FGF12 Fibroblast growth factor 12 in Homo sapiens

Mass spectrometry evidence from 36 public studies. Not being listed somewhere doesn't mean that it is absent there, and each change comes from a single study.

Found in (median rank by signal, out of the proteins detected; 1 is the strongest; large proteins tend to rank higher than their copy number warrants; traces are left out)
* right ventricle myocardium  no. 580 of 2600 (1 study)
* cerebral cortex  no. 1000 of 5500 (4 studies, 300 to 2100)
* temporal cortex  no. 1400 of 5300 (1 study)
* cerebellum  no. 1300 of 3800 (2 studies, 830 to 1700)
* entorhinal cortex  no. 1500 of 4800 (1 study)
* frontal cortex  no. 1500 of 4100 (3 studies, 960 to 2300)
* brain  no. 1500 of 4300 (2 studies, 1100 to 1900)
* temporal lobe  no. 1400 of 3800 (1 study)
* occipital cortex  no. 1600 of 3800 (1 study)
* sensorimotor cortex  no. 1500 of 3200 (1 study)
* white matter  no. 1800 of 4700 (2 studies, 350 to 3200)
* CA1 region of hippocampus  no. 2000 of 5300 (1 study)
* middle temporal gyrus  no. 1600 of 3200 (1 study)
* brainstem  no. 2000 of 4000 (1 study)
* hippocampus  no. 2200 of 4700 (2 studies, 2000 to 2400)
* substantia nigra  no. 2300 of 5000 (2 studies, 2000 to 2600)
* perirhinal cortex  no. 2400 of 4900 (1 study)
* heart left ventricle  no. 2800 of 6800 (2 studies, 2800 to 2900)
* heart  no. 2300 of 4300 (2 studies, 1800 to 2700)
* myocardium  no. 1800 of 2800 (1 study)
* premotor cortex  no. 2100 of 3700 (1 study)
* medulla oblongata  no. 1900 of 2900 (1 study)
* right atrium  no. 2600 of 5300 (1 study)
* prefrontal cortex  no. 2600 of 5100 (2 studies, 980 to 4300)
* dentate gyrus  no. 2700 of 4900 (1 study)
* left ventricle  no. 3000 of 5600 (4 studies, 2200 to 4300)
* olfactory bulb  no. 2300 of 3300 (1 study)
* left atrium  no. 2900 of 5300 (1 study)
* Merkel cell carcinoma xenograft tumor (Homo sapiens with Mus musculus)  no. 7200 of 11000 (1 study)

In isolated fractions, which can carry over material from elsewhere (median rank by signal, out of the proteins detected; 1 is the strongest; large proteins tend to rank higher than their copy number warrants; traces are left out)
* angular gyrus, sarkosyl-insoluble fraction  no. 1500 of 7500 (1 study)

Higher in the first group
* cortical organoids (IDMA medium) vs undifferentiated iPSCs — 10-week cortical organoids differentiated from human induced pluripotent stem cells vs human induced pluripotent stem cells (UCLiOO017-A-1 line) — quantified only in IDMA organoid (n=3)
* cortical organoids (BrainPhys medium) vs undifferentiated iPSCs — 10-week cortical organoids differentiated from human induced pluripotent stem cells vs human induced pluripotent stem cells (UCLiOO017-A-1 line) — quantified only in BrainPhys organoid (n=3)
* day 7 of neuronal induction vs undifferentiated iPSCs — human iPSC-derived cells carrying doxycycline-inducible NGN2, cultured feeder-free — 3.4× (n=3)
* day 14 of neuronal induction vs undifferentiated iPSCs — human iPSC-derived cells carrying doxycycline-inducible NGN2, cultured feeder-free — 8.4× (n=3)
* day 60 vs day 5 of maturation, cTnC D65A mutant — human iPSC-derived cardiomyocytes — quantified only in D65A day 60 flat (n=3)

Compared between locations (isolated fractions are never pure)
* isolated cerebral vessels vs bulk cortical tissue — cortical brain tissue of healthy adult humans — 6× lower (n=4)